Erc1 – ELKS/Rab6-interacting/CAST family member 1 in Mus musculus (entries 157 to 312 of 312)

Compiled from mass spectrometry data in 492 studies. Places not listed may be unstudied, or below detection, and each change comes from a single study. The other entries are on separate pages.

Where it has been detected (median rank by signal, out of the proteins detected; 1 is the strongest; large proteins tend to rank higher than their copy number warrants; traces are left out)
AML12 cells  no. 2600 of 4100 (3 studies, 1900 to 3000)
MEF cells  no. 2900 of 5100 (1 study)
hippocampal CA pyramidal cell layer  no. 2500 of 3800 (1 study)
forepaw  no. 2400 of 3500 (1 study)
kidney medullary cells  no. 2600 of 4200 (1 study)
CD8+ T cells  no. 3500 of 7100 (9 studies, middle half 2300 to 4200)
RAW264.7 cells  no. 3300 of 6200 (1 study)
adipose tissue  no. 3400 of 6500 (1 study)
Neuro-2a cells  no. 3700 of 7200 (2 studies, 3500 to 3800)
primary myoblasts  no. 2800 of 4100 (1 study)
naive CD4+ T cells  no. 2900 of 4500 (1 study)
calvarial osteoblasts  no. 3000 of 4800 (1 study)
small cell lung cancer cells  no. 3400 of 5700 (1 study)
pancreatic cancer organoids  no. 3200 of 5100 (1 study)
paw skin  no. 3700 of 6900 (2 studies, 3300 to 4100)
brown adipose tissue  no. 3500 of 6000 (3 studies, 950 to 4100)
gonadal white adipocytes  no. 4000 of 7600 (1 study)
cytotoxic T cells  no. 3800 of 6300 (2 studies, 3800 to 3900)
hypothalamus  no. 3900 of 6300 (5 studies, 1700 to 4100)
blood progenitor cells  no. 4500 of 8300 (1 study)
immortalized bone marrow-derived macrophages  no. 3500 of 5100 (1 study)
mini-oocytes  no. 3900 of 6000 (1 study)
pancreatic islets  no. 4600 of 8400 (3 studies, 2300 to 4600)
NSC-34 cells  no. 4000 of 6300 (1 study)
subcutaneous white adipose tissue  no. 3900 of 6100 (3 studies, 2000 to 4000)
CD4+ T cells  no. 4300 of 7100 (3 studies, 3600 to 4500)
bone marrow  no. 4500 of 7600 (2 studies, 2900 to 6000)
BV-2 cells  no. 4400 of 7100 (2 studies, 3400 to 5300)
N9 microglia  no. 4100 of 6300 (1 study)
spinal cord macrophages  no. 4800 of 8400 (1 study)
forearm bone  no. 4300 of 6400 (1 study)
J774A.1 cells  no. 4100 of 5900 (1 study)
T cells  no. 4400 of 6800 (2 studies, 4100 to 4800)
femur  no. 4300 of 6200 (1 study)
MIN6 cells  no. 5000 of 8300 (1 study)
activated B cells  no. 4900 of 7800 (2 studies, 4800 to 4900)

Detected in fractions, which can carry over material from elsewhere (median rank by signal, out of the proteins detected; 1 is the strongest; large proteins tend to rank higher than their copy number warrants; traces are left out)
dermal microvascular endothelial cells, extracellular vesicles  no. 150 of 3300 (1 study)
cerebral cortex, synaptoneurosomes  no. 470 of 8600 (1 study)
RAW264.7 cells, phagosomes  no. 310 of 2800 (1 study)
cerebellum, synaptic membranes  no. 330 of 3000 (1 study)
hippocampus, synaptosomes  no. 470 of 4800 (5 studies, 410 to 820)
hippocampus, cytosol  no. 690 of 7800 (1 study)
cortical neuron neurites, neurites  no. 590 of 4500 (1 study)
cerebral cortex, synaptosomes  no. 760 of 6400 (2 studies, 500 to 1000)
heart left ventricle, soluble fraction  no. 710 of 5500 (1 study)
cerebral cortex, cytosol  no. 900 of 8200 (1 study)
striatum, synaptosomes  no. 930 of 7800 (1 study)
brain, synaptic vesicles  no. 600 of 3100 (1 study)
bone marrow, membranes  no. 1000 of 8900 (1 study)
epiblast stem cells, chromatin  no. 760 of 4000 (1 study)
liver, post-nuclear supernatant  no. 800 of 3800 (1 study)
primary myoblasts, cytoplasm  no. 840 of 3800 (1 study)
frontal cortex, synaptosomes  no. 760 of 3000 (1 study)
brain, membranes  no. 1000 of 4300 (2 studies, 930 to 1100)
prefrontal cortex, synaptic membranes  no. 900 of 3100 (1 study)
cortical neuron soma, soma  no. 1300 of 5800 (1 study)
brain, synaptoneurosomes  no. 1100 of 4300 (1 study)
gastrocnemius muscle, soluble fraction  no. 1200 of 4300 (1 study)
liver, cytoplasm  no. 1600 of 6600 (1 study)
brain microvessels, microvascular fragments  no. 2700 of 9100 (1 study)

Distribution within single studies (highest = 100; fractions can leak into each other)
liver 100, brain 88, kidney 51
brain 100, liver 72, kidney 47
kidney 100, brain 97, liver 92, heart 78, down to bone marrow 37
dorsal spinal cord 100, sciatic nerve 51, dorsal root ganglion 24, paw skin 17
fractions of neural stem cells: cytosol 100, whole 87, nucleus 48
cerebellum 100, frontal cortex 34, olfactory bulb 34, hippocampus 34, down to tectum 27

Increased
activated vs naive — primary B cells from mouse lymph nodes — 2.4-fold (n=3)
LPS and IL-4 (24 h) vs naive — CD19+ B cells sorted from lymph nodes of adult C57BL/6 mice — 1.7-fold (n=3)
anti-CD40 (40 h) vs naive — B cells purified from lymph nodes of adult C57BL/6 mice — 2.1-fold (n=3)
anti-CD40 + IL-4 (40 h) vs naive — B cells purified from lymph nodes of adult C57BL/6 mice — 2.6-fold (n=3)
anti-IgM (40 h) vs naive — B cells purified from lymph nodes of adult C57BL/6 mice — 2.5-fold (n=3)
anti-IgM + anti-CD40 (40 h) vs naive — B cells purified from lymph nodes of adult C57BL/6 mice — 2.4-fold (n=3); this study has 2 more such comparisons
CD3/CD28 activation for 48 h vs non-stimulated, empty vector — primary CD4+ T cells from mice transduced with an empty vector — 1.8-fold (n=4)
high-fat diet-induced obesity vs chow-fed control — inguinal white adipose tissue of adult male C57BL/6J mice — 2.5-fold (n=5)
32 °C vs 37 °C, both in 350 mOsm/l medium — quiescent primary lung fibroblasts from mice, grown to confluence in culture — 1.3-fold (n=2)
8F mini-oocytes (day 21) vs in vivo fully grown oocytes — oocyte-like cells (mini-oocytes) induced in culture from mouse embryonic stem cells vs fully grown oocytes collected from ovaries of mice — 2.2-fold (n=3)
valinomycin vs vehicle — mouse NIH-3T3 fibroblasts — quantified only in Valinomycin (n=3)

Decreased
trametinib plus nintedanib (3 days) vs untreated — secreted proteins in concentrated culture supernatant of mouse 9091 pancreatic cancer cells — 1.9-fold (n=3)
quizartinib (24 h) vs untreated — mouse Ba/F3 cells expressing FLT3-ITD with the insertion in the juxtamembrane domain — 1.7-fold (n=4)
4 weeks vs 1 week of age — brain of C57BL/6J mice — 1.6-fold (n=9)
72 h vs 0 h — mouse embryonic stem cell-derived gastruloids — 1.5-fold (n=3)
48 h vs 0 h — mouse embryonic stem cell-derived gastruloids — 1.6-fold (n=3)
postnatal day 1 vs embryonic day 15.5, wild type — whole lenses of postnatal day 1 C57BL/6J mice vs whole lenses of embryonic day 15.5 C57BL/6J mice — 1.4-fold (n=3)
DEN-induced tumor vs saline-treated liver — mitochondria isolated from liver of adult C3H/HeJ mice — 3.3-fold (n=8)
p38a deletion (4-hydroxytamoxifen) vs ethanol vehicle — mouse mammary tumour cells with a conditional p38a (Mapk14) allele, SILAC-labelled cultures — 5-fold (n=7)
monocytic MDSC vs TAM — purified monocytic myeloid-derived suppressor cells differentiated ex vivo from bone marrow of C57BL/6 mice vs ex vivo differentiated bone marrow-derived myeloid cells of C57BL/6 mice cultured in B16F0-MCSF conditioned medium — quantified only in TAM (n=3)
valinomycin with oleic acid vs valinomycin alone — mouse NIH-3T3 fibroblasts — quantified only in Valinomycin (n=3)
24 h 2D culture of primary hepatocytes vs whole liver — primary hepatocytes isolated from liver of adult male C57BL/6NTac mice and 2D-cultured vs liver of adult male C57BL/6NTac mice — 2.1-fold (n=8)
Mfn2 knockout vs control, at 8 weeks — YFP-high sorted Purkinje neurons of mice — 2.2-fold (n=3)
early pachytene vs zygotene spermatocytes — sorted male germ cells from mouse testis — 1.5-fold (n=3)

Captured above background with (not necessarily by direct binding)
anti-LC3 pull-down vs control IgG pull-down — anti-LC3 pull-downs from brain lysate of adult mice vs anti-IgG pull-downs from brain lysate of adult mice — 4.3-fold (n=3)
light irradiation (100 mA) vs no light — biotin-labeled proteins enriched from mouse cerebellum after in vivo photo-proximity labeling with GRID2 nanobody Nb381-DBF and labeling reagent 2 — 11-fold (n=2)
Nb381-DBF (GRID2-targeted) vs MBF-COOH photosensitizer — biotin-labeled proteins enriched from mouse cerebellum after in vivo photo-proximity labeling with labeling reagent 2 — quantified only in Nb381-DBF (n=2)
Myc-BirA*-TRIM9 deltaRING pull-down vs Myc-BirA* alone — streptavidin pull-downs of biotinylated proteins from cultured mouse embryonic cortical neurons — 2.1-fold (n=2)
Myc-BirA*-TRIM67 deltaRING pull-down vs Myc-BirA* alone — streptavidin pull-downs of biotinylated proteins from cultured mouse embryonic cortical neurons — 2.3-fold (n=2)
HDAC6 pull-down in wild-type vs HDAC6 knockout cells, both infected with influenza A virus — anti-HDAC6 pull-downs from mouse fibroblast cells — 82-fold (n=3)
BirA*-GIT1 proximity labelling vs BirA* alone — streptavidin pull-downs of biotinylated proteins from mouse im-PSC-C2 pancreatic fibroblasts — 4.4-fold (n=3)
BirA*-ILK proximity labelling vs BirA* control — streptavidin pull-downs of biotinylated proteins from mouse im-PSC-C2 pancreatic fibroblasts — 3.4-fold (n=3)
BirA*-LPP proximity labelling vs BirA* alone — streptavidin pull-downs of biotinylated proteins from mouse im-PSC-C2 pancreatic fibroblasts — 2.3-fold (n=3)
BirA*-PINCH proximity labelling vs BirA* control — streptavidin pull-downs of biotinylated proteins from mouse im-PSC-C2 pancreatic fibroblasts — 2.1-fold (n=3); this study has 4 more such comparisons
BMAL1 pull-down vs control IgG — anti-BMAL1, anti-CLOCK and control IgG chromatin pull-downs from crosslinked nuclear extracts of kidney of adult C57BL/6N mice — quantified only in Kidney BMAL1 (n=4)
BMAL1 pull-down vs IgG control, ZT7 — chromatin immunoprecipitates from formaldehyde-crosslinked liver of C57BL/6N mice — 6.8-fold (n=4)
BMAL1 pull-down vs control IgG — anti-BMAL1, anti-CLOCK and control IgG chromatin pull-downs from crosslinked nuclear extracts of liver of adult C57BL/6N mice — 25-fold (n=4)
BMAL1 pull-down vs IgG control, ZT4 — chromatin immunoprecipitates from formaldehyde-crosslinked lung of C57BL/6N mice — quantified only in BMAL1 ZT4 (n=3)
BMAL1 pull-down vs IgG control, ZT7 — chromatin immunoprecipitates from formaldehyde-crosslinked lung of C57BL/6N mice — quantified only in BMAL1 ZT7 (n=3)
BMAL1 pull-down vs control IgG — anti-BMAL1, anti-CLOCK and control IgG chromatin pull-downs from crosslinked nuclear extracts of lung of adult C57BL/6N mice — quantified only in Lung BMAL1 (n=4)
R3 peptide pull-down vs A3 control peptide pull-down — pull-downs with biotinylated peptides from sciatic nerve axoplasm of mice — quantified only in R3 peptide (n=3)
R4 peptide pull-down vs N4 control peptide pull-down — pull-downs with biotinylated peptides from sciatic nerve axoplasm of mice — quantified only in R4 peptide (n=3)

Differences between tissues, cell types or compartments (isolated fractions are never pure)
brain capillary fraction vs whole brain lysate — Mus musculus — 2.2-fold lower (n=4)
cerebellum vs hippocampus, males — Mus musculus synaptic membranes — 2.8-fold higher (n=4)
cerebellum vs frontal cortex — Mus musculus — 2.6-fold higher (n=8)
dorsal spinal cord vs dorsal root ganglia — Mus musculus — 4.3-fold higher (n=6)
kidney vs brain — Mus musculus — 1.7-fold lower (n=2)
kidney vs brain — Mus musculus — 2.1-fold lower (n=2)
kidney vs liver, ZT4 — Mus musculus nuclear extract — 2.2-fold lower (n=3)
kidney vs liver, ZT7 — Mus musculus nuclear extract — 1.6-fold lower (n=3)
kidney vs liver, ZT10 — Mus musculus nuclear extract — 2.5-fold lower (n=3)
liver vs brain — Mus musculus — 1.4-fold lower (n=2)
lung vs liver, ZT7 — Mus musculus nuclear extract — 2.7-fold lower (n=3)
nucleus vs whole cell input — mouse neural stem cells — 1.7-fold lower (n=4)
nucleus vs cytosol — mouse neural stem cells — 2.2-fold lower (n=4)

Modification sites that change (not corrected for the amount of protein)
S17 phosphorylation (Q99MI1): JAK2 V617F vs wild-type JAK2, both untreated — mouse Ba/F3 pro-B cells expressing JAK2 — 2.3-fold lower (n=4)
S17 phosphorylation (Q99MI1): EPO vs untreated, wild-type JAK2 — mouse Ba/F3 pro-B cells expressing JAK2 — 2.4-fold lower (n=4)
S17 phosphorylation (Q99MI1): ruxolitinib and EPO vs EPO alone, wild-type JAK2 — mouse Ba/F3 pro-B cells expressing JAK2 — 2.4-fold higher (n=4)
S17 phosphorylation (Q99MI1): 4OHT induction of cRAF-ErT2 (2 h) vs non-induced, both with DMSO — Erk1-knockout, Erk2-null mouse embryonic stem cells expressing analogue-sensitive Erk2 Q103A and inducible cRAF-ErT2 — 1.8-fold lower (n=3)
S17 phosphorylation (Q99MI1): 1-NM-PP1 vs DMSO pretreatment, both with 4OHT induction — Erk1-knockout, Erk2-null mouse embryonic stem cells expressing analogue-sensitive Erk2 Q103A and inducible cRAF-ErT2 — 1.5-fold higher (n=3)
S17 phosphorylation (Q99MI1): long-acting glucagon analogue vs vehicle, chow diet — liver of mice — 3.8-fold lower (n=4)
S17 phosphorylation (Q99MI1): day 3 vs day 1 after plating, Erk1 R84H — mouse NIH3T3 cell clones stably expressing human Erk1 — 11-fold lower (n=3)
S17 phosphorylation (Q99MI1): day 3 vs day 1 after plating, Erk1 R84S — mouse NIH3T3 cell clones stably expressing human Erk1 — 3.1-fold lower (n=3)
S17 phosphorylation (Q99MI1): BVD-523 vs no inhibitor, wild-type Erk1, day 3 — mouse NIH3T3 cell clones stably expressing human Erk1 — 4.8-fold lower (n=3)
S17 and/or S21 phosphorylation (Q99MI1): insulin (100 nM, 10 min) vs no insulin, in control cells — mouse 3T3-L1 adipocytes differentiated in culture — 1.6-fold lower (n=6)
S17 and/or S21 phosphorylation (Q99MI1): insulin (100 nM, 10 min) vs no insulin, in antimycin A-treated cells — mouse 3T3-L1 adipocytes differentiated in culture — 1.7-fold lower (n=4)
S17 and/or S21 phosphorylation (Q99MI1): chronic insulin vs untreated, both insulin-stimulated — mouse 3T3-L1 adipocytes differentiated in culture — 2-fold higher (n=4)
S17 and/or S21 phosphorylation (Q99MI1): TNF vs untreated, both insulin-stimulated — mouse 3T3-L1 adipocytes differentiated in culture — 1.7-fold higher (n=4)
S191 phosphorylation (Q99MI1): HBSS starvation (1 h) vs fed DMEM, in ULK1-re-expressing cells — ULK1/ULK2 double knockout mouse embryonic fibroblasts — 1.9-fold higher (n=5)
S191 phosphorylation (Q99MI1): etoposide (0.5 µM, 4 h) vs untreated — mouse embryonic stem cells grown in SILAC medium — 1.5-fold lower (n=2)
S21 phosphorylation (Q99MI1): BCNU and auranofin (2 h) vs untreated, both stimulated with insulin — 3T3-L1 adipocytes differentiated in culture from fibroblasts — 1.9-fold lower (n=4)
S21 phosphorylation (Q99MI1): JAK2 V617F vs wild-type JAK2, both untreated — mouse Ba/F3 pro-B cells expressing JAK2 — 3-fold lower (n=4)
S21 phosphorylation (Q99MI1): EPO vs untreated, wild-type JAK2 — mouse Ba/F3 pro-B cells expressing JAK2 — 4-fold lower (n=4)
S21 phosphorylation (Q99MI1): ruxolitinib and EPO vs EPO alone, wild-type JAK2 — mouse Ba/F3 pro-B cells expressing JAK2 — 3.1-fold higher (n=4)
S21 phosphorylation (Q99MI1): 4OHT induction of cRAF-ErT2 (2 h) vs non-induced, both with DMSO — Erk1-knockout, Erk2-null mouse embryonic stem cells expressing analogue-sensitive Erk2 Q103A and inducible cRAF-ErT2 — 1.7-fold lower (n=3)
S21 phosphorylation (Q99MI1): 1-NM-PP1 vs DMSO pretreatment, both with 4OHT induction — Erk1-knockout, Erk2-null mouse embryonic stem cells expressing analogue-sensitive Erk2 Q103A and inducible cRAF-ErT2 — 1.4-fold higher (n=3)
S21 phosphorylation (Q99MI1): hepatocyte Lkb1 knockout vs wild type, fasted — liver of adult male fasted mice with inducible hepatocyte-specific Lkb1 deletion or Cre-negative Lkb1 flox littermate controls — 3.1-fold higher (n=4)
S21 phosphorylation (Q99MI1): long-acting glucagon analogue vs vehicle, chow diet — liver of mice — 1.7-fold lower (n=4)
S21 phosphorylation (Q99MI1): 32 °C vs 37 °C, both in 350 mOsm/l medium — quiescent primary lung fibroblasts from mice, grown to confluence in culture — 2.2-fold higher (n=2)
S21 phosphorylation (Q99MI1): day 3 vs day 1 after plating, Erk1 R84H — mouse NIH3T3 cell clones stably expressing human Erk1 — 14-fold lower (n=3)
S21 phosphorylation (Q99MI1): BVD-523 vs no inhibitor, wild-type Erk1, day 3 — mouse NIH3T3 cell clones stably expressing human Erk1 — 4.8-fold lower (n=3)
S252 phosphorylation (Q99MI1): dexamethasone vs untreated, both insulin-stimulated — mouse 3T3-L1 adipocytes differentiated in culture — 1.6-fold higher (n=4)
S252 phosphorylation (Q99MI1): TNF vs untreated, both insulin-stimulated — mouse 3T3-L1 adipocytes differentiated in culture — 2-fold higher (n=4)
S37 phosphorylation (Q99MI1): 1-NM-PP1 vs DMSO pretreatment, both with 4OHT induction — Erk1-knockout, Erk2-null mouse embryonic stem cells expressing analogue-sensitive Erk2 Q103A and inducible cRAF-ErT2 — 2.1-fold lower (n=3)
S45 phosphorylation (Q99MI1): high KCl (56 mM, 5 min) vs low KCl (5.6 mM, 5 min) — cultured hippocampal neurons from mouse embryos (DIV21) — 1.9-fold higher (n=4)
S55 phosphorylation (Q99MI1): Fgfr2 lacking exon 18 overexpression vs GFP — mouse NMuMG mammary epithelial cells stably expressing the indicated construct — 1.7-fold lower (n=4)
S55 phosphorylation (Q99MI1): Fgfr2 lacking exon 18 fused to Bicc1 vs full-length Fgfr2 fused to Bicc1 — mouse NMuMG mammary epithelial cells stably expressing the indicated construct — 1.7-fold lower (n=3)
S7 phosphorylation (Q99MI1): 4OHT induction of cRAF-ErT2 (2 h) vs non-induced, both with DMSO — Erk1-knockout, Erk2-null mouse embryonic stem cells expressing analogue-sensitive Erk2 Q103A and inducible cRAF-ErT2 — 2.2-fold lower (n=3)
S824 phosphorylation (Q99MI1): high KCl (56 mM, 5 min) vs low KCl (5.6 mM, 5 min) — cultured hippocampal neurons from mouse embryos (DIV21) — 1.6-fold higher (n=4)
S828 phosphorylation (Q99MI1): insulin (100 nM, 10 min) vs no insulin, in control cells — mouse 3T3-L1 adipocytes differentiated in culture — 7-fold higher (n=6)